## Proteome of pooled single muscle fibres from human vastus lateralis (rows 1–249 of 997)

Thigh muscle (vastus lateralis) biopsies were taken from healthy adult men and women after an overnight fast. Hundreds of single fibres were teased apart under a microscope, lysed, and typed by dot blot for slow myosin heavy chain MYH7 (type I) and fast MYH2 (type II), with fibres negative for both treated as presumed type IIx. Lysates were then pooled by fibre type for label-free proteomics, and this page combines all of the fibre-type pools.

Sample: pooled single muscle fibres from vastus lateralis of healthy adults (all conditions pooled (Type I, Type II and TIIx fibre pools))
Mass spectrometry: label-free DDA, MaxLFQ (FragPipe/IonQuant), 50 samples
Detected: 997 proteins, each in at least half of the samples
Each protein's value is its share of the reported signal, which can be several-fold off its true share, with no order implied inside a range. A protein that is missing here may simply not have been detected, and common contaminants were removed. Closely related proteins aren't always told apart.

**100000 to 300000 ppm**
Myosin-7 (MYH7) [P12883].

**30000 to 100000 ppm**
Actin, alpha skeletal muscle (ACTA1) [P68133]; Creatine kinase M-type (CKM) [P06732]; Myoglobin (MB) [P02144]; Myosin-2 (MYH2) [Q9UKX2]; Troponin T, fast skeletal muscle (TNNT3) [P45378].

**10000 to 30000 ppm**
Alpha-actinin-2 (ACTN2) [P35609]; Fructose-bisphosphate aldolase A (ALDOA) [P04075]; Carbonic anhydrase 3 (CA3) [P07451]; Calsequestrin-1 (CASQ1) [P31415]; Cofilin-2 (CFL2) [Q9Y281]; Glyceraldehyde-3-phosphate dehydrogenase (GAPDH) [P04406]; Myosin light chain 1/3, skeletal muscle isoform (MYL1) [P05976]; Myosin regulatory light chain 11 (MYL11) [Q96A32]; Myosin regulatory light chain 2, ventricular/cardiac muscle isoform (MYL2) [P10916]; Myosin light chain 3 (MYL3) [P08590]; Glycogen phosphorylase, muscle form (PYGM) [P11217]; Troponin I, fast skeletal muscle (TNNI2) [P48788]; Tropomyosin alpha-1 chain (TPM1) [P09493]; Tropomyosin beta chain (TPM2) [P07951]; Tropomyosin alpha-3 chain (TPM3) [P06753].

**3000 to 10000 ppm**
Sarcoplasmic/endoplasmic reticulum calcium ATPase 1 (ATP2A1) [O14983]; ATP synthase F(1) complex subunit alpha, mitochondrial (ATP5F1A) [P25705]; ATP synthase F(1) complex subunit beta, mitochondrial (ATP5F1B) [P06576]; Creatine kinase S-type, mitochondrial (CKMT2) [P17540]; Alpha-crystallin B chain (CRYAB) [P02511]; Beta-enolase (ENO3) [P13929]; Four and a half LIM domains protein 1 (FHL1) [Q13642]; Filamin-C (FLNC) [Q14315]; Heat shock protein beta-1 (HSPB1) [P04792]; LIM domain-binding protein 3 (LDB3) [O75112]; Malate dehydrogenase, mitochondrial (MDH2) [P40926]; Myosin-binding protein C, slow-type (MYBPC1) [Q00872]; Myosin-1 (MYH1) [P12882]; Myomesin-2 (MYOM2) [P54296]; Myozenin-1 (MYOZ1) [Q9NP98]; Nebulin (NEB) [P20929]; PDZ and LIM domain protein 5 (PDLIM5) [Q96HC4]; Phosphoglycerate mutase 2 (PGAM2) [P15259]; Pyruvate kinase PKM (PKM) [P14618]; ADP/ATP translocase 1 (SLC25A4) [P12235]; Troponin C, slow skeletal and cardiac muscles (TNNC1) [P63316]; Troponin C, skeletal muscle (TNNC2) [P02585].
Troponin I, slow skeletal muscle (TNNI1) [P19237]; Troponin T, slow skeletal muscle (TNNT1) [P13805]; Triosephosphate isomerase (TPI1) [P60174]; Titin (TTN) [Q8WZ42]; Cytochrome b-c1 complex subunit 2, mitochondrial (UQCRC2) [P22695]; Non-selective voltage-gated ion channel VDAC1 (VDAC1) [P21796].

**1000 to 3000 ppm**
Very long-chain specific acyl-CoA dehydrogenase, mitochondrial (ACADVL) [P49748]; Aconitate hydratase, mitochondrial (ACO2) [Q99798]; Alpha-actinin-3 (ACTN3) [Q08043]; Adenylate kinase isoenzyme 1 (AK1) [P00568]; Aldo-keto reductase family 1 member B1 (AKR1B1) [P15121]; C->U-editing enzyme APOBEC-2 (APOBEC2) [Q9Y235]; Sarcoplasmic/endoplasmic reticulum calcium ATPase 2 (ATP2A2) [P16615]; ATP synthase F(1) complex subunit gamma, mitochondrial (ATP5F1C) [P36542]; ATP synthase peripheral stalk subunit b, mitochondrial (ATP5PB) [P24539]; ATP synthase peripheral stalk subunit OSCP, mitochondrial (ATP5PO) [P48047]; Myc box-dependent-interacting protein 1 (BIN1) [O00499]; Cytochrome c oxidase subunit 4 isoform 1, mitochondrial (COX4I1) [P13073]; Cytochrome c oxidase subunit 5A, mitochondrial (COX5A) [P20674]; Citrate synthase, mitochondrial (CS) [O75390]; Cytochrome c1, heme protein, mitochondrial (CYC1) [P08574]; Cytochrome c (CYCS) [P99999].
Desmin (DES) [P17661]; Elongation factor 1-alpha 2 (EEF1A2) [Q05639]; Alpha-enolase (ENO1) [P06733]; Fatty acid-binding protein, heart (FABP3) [P05413]; Fumarate hydratase, mitochondrial (FH) [P07954]; Aspartate aminotransferase, cytoplasmic (GOT1) [P17174]; Aspartate aminotransferase, mitochondrial (GOT2) [P00505]; Glucose-6-phosphate isomerase (GPI) [P06744]; Trifunctional enzyme subunit alpha, mitochondrial (HADHA) [P40939]; Trifunctional enzyme subunit beta, mitochondrial (HADHB) [P55084]; Haloacid dehalogenase-like hydrolase domain-containing 5 (HDHD5) [Q9BXW7]; Isocitrate dehydrogenase [NADP], mitochondrial (IDH2) [P48735]; L-lactate dehydrogenase A chain (LDHA) [P00338]; Malate dehydrogenase, cytoplasmic (MDH1) [P40925]; Cytochrome c oxidase subunit 2 (MT-CO2) [P00403]; Myomesin-1 (MYOM1) [P52179].
Myotilin (MYOT) [Q9UBF9]; PDZ and LIM domain protein 3 (PDLIM3) [Q53GG5]; Phosphatidylethanolamine-binding protein 1 (PEBP1) [P30086]; ATP-dependent 6-phosphofructokinase, muscle type (PFKM) [P08237]; Phosphoglycerate kinase 1 (PGK1) [P00558]; Peroxiredoxin-2 (PRDX2) [P32119]; Thioredoxin-dependent peroxide reductase, mitochondrial (PRDX3) [P30048]; Peroxiredoxin-6 (PRDX6) [P30041]; Solute carrier family 25 member 3 (SLC25A3) [Q00325]; ADP/ATP translocase 2 (SLC25A5) [P05141]; Superoxide dismutase [Mn], mitochondrial (SOD2) [P04179]; Cytochrome b-c1 complex subunit 7 (UQCRB) [P14927]; Cytochrome b-c1 complex subunit 1, mitochondrial (UQCRC1) [P31930]; Non-selective voltage-gated ion channel VDAC2 (VDAC2) [P45880]; Non-selective voltage-gated ion channel VDAC3 (VDAC3) [Q9Y277].

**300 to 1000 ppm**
Short-chain specific acyl-CoA dehydrogenase, mitochondrial (ACADS) [P16219]; Acetyl-CoA acetyltransferase, mitochondrial (ACAT1) [P24752]; Acyl-coenzyme A thioesterase 2, mitochondrial (ACOT2) [P49753]; Long-chain-fatty-acid--CoA ligase 1 (ACSL1) [P33121]; Actin, cytoplasmic 1 (ACTB) [P60709]; Beta-actin-like protein 2 (ACTBL2) [Q562R1]; Alpha-actinin-1 (ACTN1) [P12814]; Glycogen debranching enzyme (AGL) [P35573]; Fructose-bisphosphate aldolase C (ALDOC) [P09972]; AMP deaminase 1 (AMPD1) [P23109]; Annexin A2 (ANXA2) [P07355]; Annexin A6 (ANXA6) [P08133].
ATP synthase F(1) complex subunit delta, mitochondrial (ATP5F1D) [P30049]; ATP synthase F(0) complex subunit f, mitochondrial (ATP5MF) [P56134]; ATP synthase peripheral stalk subunit d, mitochondrial (ATP5PD) [O75947]; Complement component 1 Q subcomponent-binding protein, mitochondrial (C1QBP) [Q07021]; Carbonic anhydrase 2 (CA2) [P00918]; Calmodulin-1 (CALM1) [P0DP23]; F-actin-capping protein subunit alpha-2 (CAPZA2) [P47755]; Calsequestrin-2 (CASQ2) [O14958]; Caveolin-1 (CAV1) [Q03135]; CDGSH iron-sulfur domain-containing protein 1 (CISD1) [Q9NZ45]; Creatine kinase B-type (CKB) [P12277]; Collagen alpha-1(IV) chain (COL4A1) [P02462].
Collagen alpha-1(VI) chain (COL6A1) [P12109]; Collagen alpha-3(VI) chain (COL6A3) [P12111]; Atypical kinase COQ8A, mitochondrial (COQ8A) [Q8NI60]; Ubiquinone biosynthesis protein COQ9, mitochondrial (COQ9) [O75208]; Cytochrome c oxidase subunit 5B, mitochondrial (COX5B) [P10606]; Cytochrome c oxidase subunit 6A2, mitochondrial (COX6A2) [Q02221]; Cytochrome c oxidase subunit 6B1 (COX6B1) [P14854]; Carnitine O-acetyltransferase (CRAT) [P43155]; Cysteine and glycine-rich protein 3 (CSRP3) [P50461]; Cytochrome b5 type B (CYB5B) [O43169]; NADH-cytochrome b5 reductase 1 (CYB5R1) [Q9UHQ9]; 2,4-dienoyl-CoA reductase [(3E)-enoyl-CoA-producing], mitochondrial (DECR1) [Q16698].
Dihydrolipoyllysine-residue acetyltransferase component of pyruvate dehydrogenase complex, mitochondrial (DLAT) [P10515]; Dihydrolipoyl dehydrogenase, mitochondrial (DLD) [P09622]; Delta(3,5)-Delta(2,4)-dienoyl-CoA isomerase, mitochondrial (ECH1) [Q13011]; Enoyl-CoA hydratase, mitochondrial (ECHS1) [P30084]; S-formylglutathione hydrolase (ESD) [P10768]; Electron transfer flavoprotein subunit beta (ETFB) [P38117]; Fructose-1,6-bisphosphatase isozyme 2 (FBP2) [O00757]; Glutamine amidotransferase-like class 1 domain-containing protein 3B, mitochondrial (GATD3B) [A0A0B4J2D5]; Glycerol-3-phosphate dehydrogenase [NAD(+)], cytoplasmic (GPD1) [P21695]; Glutathione S-transferase Mu 2 (GSTM2) [P28161]; Glutathione S-transferase P (GSTP1) [P09211]; Glycogenin-1 (GYG1) [P46976].
Glycogen [starch] synthase, muscle (GYS1) [P13807]; Hydroxyacyl-coenzyme A dehydrogenase, mitochondrial (HADH) [Q16836]; Protein-cysteine N-palmitoyltransferase HHAT-like protein (HHATL) [Q9HCP6]; 3-hydroxyisobutyrate dehydrogenase, mitochondrial (HIBADH) [P31937]; Hydroxysteroid dehydrogenase-like protein 2 (HSDL2) [Q6YN16]; Heat shock protein HSP 90-beta (HSP90AB1) [P08238]; Heat shock 70 kDa protein 1A (HSPA1A) [P0DMV8]; Heat shock-related 70 kDa protein 2 (HSPA2) [P54652]; Heat shock cognate 71 kDa protein (HSPA8) [P11142]; Heat shock protein beta-6 (HSPB6) [O14558]; Heat shock protein beta-7 (HSPB7) [Q9UBY9]; 60 kDa heat shock protein, mitochondrial (HSPD1) [P10809].
10 kDa heat shock protein, mitochondrial (HSPE1) [P61604]; MICOS complex subunit MIC60 (IMMT) [Q16891]; Kelch-like protein 41 (KLHL41) [O60662]; Galectin-1 (LGALS1) [P09382]; ADP-ribose glycohydrolase MACROD1 (MACROD1) [Q9BQ69]; Amine oxidase [flavin-containing] B (MAOB) [P27338]; Glutathione S-transferase 3, mitochondrial (MGST3) [O14880]; Cytochrome c oxidase subunit 1 (MT-CO1) [P00395]; NADH-ubiquinone oxidoreductase chain 1 (MT-ND1) [P03886]; NADH-ubiquinone oxidoreductase chain 5 (MT-ND5) [P03915]; Myosin-binding protein C, fast-type (MYBPC2) [Q14324]; Myosin-13 (MYH13) [Q9UKX3].
Myosin-8 (MYH8) [P13535]; Myosin light chain 6B (MYL6B) [P14649]; Myomesin-3 (MYOM3) [Q5VTT5]; Protein NDRG2 (NDRG2) [Q9UN36]; NADH dehydrogenase [ubiquinone] 1 alpha subcomplex subunit 10, mitochondrial (NDUFA10) [O95299]; NADH dehydrogenase [ubiquinone] 1 alpha subcomplex subunit 11 (NDUFA11) [Q86Y39]; NADH dehydrogenase [ubiquinone] 1 alpha subcomplex subunit 13 (NDUFA13) [Q9P0J0]; NADH dehydrogenase [ubiquinone] 1 alpha subcomplex subunit 6 (NDUFA6) [P56556]; NADH dehydrogenase [ubiquinone] 1 alpha subcomplex subunit 8 (NDUFA8) [P51970]; NADH dehydrogenase [ubiquinone] 1 alpha subcomplex subunit 9, mitochondrial (NDUFA9) [Q16795]; NADH dehydrogenase [ubiquinone] 1 beta subcomplex subunit 10 (NDUFB10) [O96000]; NADH dehydrogenase [ubiquinone] 1 beta subcomplex subunit 11, mitochondrial (NDUFB11) [Q9NX14].
NADH dehydrogenase [ubiquinone] 1 beta subcomplex subunit 5, mitochondrial (NDUFB5) [O43674]; NADH-ubiquinone oxidoreductase 75 kDa subunit, mitochondrial (NDUFS1) [P28331]; NADH dehydrogenase [ubiquinone] iron-sulfur protein 2, mitochondrial (NDUFS2) [O75306]; NADH dehydrogenase [ubiquinone] iron-sulfur protein 3, mitochondrial (NDUFS3) [O75489]; NADH dehydrogenase [ubiquinone] iron-sulfur protein 4, mitochondrial (NDUFS4) [O43181]; NADH dehydrogenase [ubiquinone] iron-sulfur protein 8, mitochondrial (NDUFS8) [O00217]; NADH dehydrogenase [ubiquinone] flavoprotein 1, mitochondrial (NDUFV1) [P49821]; Protein NipSnap homolog 2 (NIPSNAP2) [O75323]; NAD(P) transhydrogenase, mitochondrial (NNT) [Q13423]; Obscurin (OBSCN) [Q5VST9]; 2-oxoglutarate dehydrogenase complex component E1 (OGDH) [Q02218]; Protein-arginine deiminase type-2 (PADI2) [Q9Y2J8].
Parkinson disease protein 7 (PARK7) [Q99497]; Protein-L-isoaspartate(D-aspartate) O-methyltransferase (PCMT1) [P22061]; Pyruvate dehydrogenase E1 component subunit alpha, somatic form, mitochondrial (PDHA1) [P08559]; Pyruvate dehydrogenase E1 component subunit beta, mitochondrial (PDHB) [P11177]; Phosphoglucomutase-1 (PGM1) [P36871]; Prohibitin-2 (PHB2) [Q99623]; 14 kDa phosphohistidine phosphatase (PHPT1) [Q9NRX4]; Plectin (PLEC) [Q15149]; Peroxiredoxin-1 (PRDX1) [Q06830]; cAMP-dependent protein kinase catalytic subunit alpha (PRKACA) [P17612]; Ubiquitin-ribosomal protein eS31 fusion protein (RPS27A) [P62979]; Reticulon-2 (RTN2) [O75298].
Reticulon-4 (RTN4) [Q9NQC3]; Protein S100-A1 (S100A1) [P23297]; Succinate dehydrogenase [ubiquinone] flavoprotein subunit, mitochondrial (SDHA) [P31040]; Succinate dehydrogenase [ubiquinone] iron-sulfur subunit, mitochondrial (SDHB) [P21912]; Mitochondrial 2-oxoglutarate/malate carrier protein (SLC25A11) [Q02978]; Electrogenic aspartate/glutamate antiporter SLC25A12, mitochondrial (SLC25A12) [O75746]; Histone-lysine N-methyltransferase SMYD1 (SMYD1) [Q8NB12]; Superoxide dismutase [Cu-Zn] (SOD1) [P00441]; Sarcalumenin (SRL) [Q86TD4]; Succinate--CoA ligase [ADP-forming] subunit beta, mitochondrial (SUCLA2) [Q9P2R7]; Succinate--CoA ligase [ADP/GDP-forming] subunit alpha, mitochondrial (SUCLG1) [P53597]; Synemin (SYNM) [O15061].
Synaptopodin-2 (SYNPO2) [Q9UMS6]; Synaptophysin-like protein 2 (SYPL2) [Q5VXT5]; Telethonin (TCAP) [O15273]; Tropomodulin-4 (TMOD4) [Q9NZQ9]; Tripartite motif-containing protein 72 (TRIM72) [Q6ZMU5]; Tubulin alpha-4A chain (TUBA4A) [P68366]; Tubulin beta chain (TUBB) [P07437]; Tubulin beta-4B chain (TUBB4B) [P68371]; Elongation factor Tu, mitochondrial (TUFM) [P49411]; UTP--glucose-1-phosphate uridylyltransferase (UGP2) [Q16851]; Cytochrome b-c1 complex subunit 9 (UQCR10) [Q9UDW1]; Cytochrome b-c1 complex subunit Rieske, mitochondrial (UQCRFS1) [P47985].
Cytochrome b-c1 complex subunit 6, mitochondrial (UQCRH) [P07919]; WD repeat-containing protein 1 (WDR1) [O75083]; 14-3-3 protein epsilon (YWHAE) [P62258]; 14-3-3 protein gamma (YWHAG) [P61981].

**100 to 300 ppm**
3-ketoacyl-CoA thiolase, mitochondrial (ACAA2) [P42765]; Adenylosuccinate synthetase isozyme 1 (ADSS1) [Q8N142]; Adenylate kinase 2, mitochondrial (AK2) [P54819]; GTP:AMP phosphotransferase AK3, mitochondrial (AK3) [Q9UIJ7]; Carboxymethylenebutenolidase homolog (CMBL) [Q96DG6]; Collagen alpha-2(VI) chain (COL6A2) [P12110]; Ferritin heavy chain (FTH1) [P02794]; Adenosine 5'-monophosphoramidase HINT1 (HINT1) [P49773]; Heat shock protein HSP 90-alpha (HSP90AA1) [P07900]; Stress-70 protein, mitochondrial (HSPA9) [P38646]; Prelamin-A/C (LMNA) [P02545]; Leucine-rich PPR motif-containing protein, mitochondrial (LRPPRC) [P42704]; NADH dehydrogenase [ubiquinone] 1 alpha subcomplex subunit 12 (NDUFA12) [Q9UI09]; Cytochrome c oxidase subunit NDUFA4 (NDUFA4) [O00483]; NADH dehydrogenase [ubiquinone] 1 beta subcomplex subunit 9 (NDUFB9) [Q9Y6M9]; Protein NipSnap homolog 3B (NIPSNAP3B) [Q9BS92]; Peroxiredoxin-5, mitochondrial (PRDX5) [P30044].

Sarcomeric proteins lead the ranking, with slow and fast isoforms of myosin heavy chain, troponins and myosin light chains side by side, as expected when slow and fast fibre pools are combined. Myoglobin, muscle creatine kinase, glycolytic enzymes such as aldolase A and GAPDH, and glycogen phosphorylase are also prominent. Values are each protein's percentage share of the total signal, not absolute amounts, and the 50 samples are fibre pools from only 12 individuals, so they are not fully independent replicates.